# Caenorhabditis elegans CELE_M05D6.2 – T-complex protein 11-like protein 1

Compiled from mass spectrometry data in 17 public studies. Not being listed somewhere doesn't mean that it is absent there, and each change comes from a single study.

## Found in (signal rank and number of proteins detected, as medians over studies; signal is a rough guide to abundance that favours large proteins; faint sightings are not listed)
- whole body — #1300 of 5100 (3 studies, 1000 to 3300)
- embryo — #1100 of 1900 (1 study)
- whole animal — #2300 of 5000 (3 studies, 1500 to 3000)
- dauer larva — #2100 of 3100 (1 study)
- whole organism — #2700 of 4800 (4 studies, 2100 to 3000)
- young adult — #3100 of 5200 (2 studies, 3000 to 3300)

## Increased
- insoluble protein aggregates from Caenorhabditis elegans | day 6 vs day 0, wild type | 1.9-fold (n=3)
- whole adult C. elegans worms | day 15 vs day 1 of adulthood, wild type | 2-fold (n=4)

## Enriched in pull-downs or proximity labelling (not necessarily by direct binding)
- antiserum co-immunoprecipitations from lysate of mixed-stage Caenorhabditis elegans worms | Hsp16.2 pull-down vs pre-immune serum control, at 20 °C | quantified only in Hsp16.2 20 °C (n=3)
- antiserum co-immunoprecipitations from lysate of mixed-stage Caenorhabditis elegans worms | Sip1 pull-down vs pre-immune serum control, at 37 °C | 5.6-fold (n=3)
- antiserum co-immunoprecipitations from lysate of mixed-stage Caenorhabditis elegans worms | Hsp16.2 pull-down vs pre-immune serum control, at 37 °C | 5.2-fold (n=3)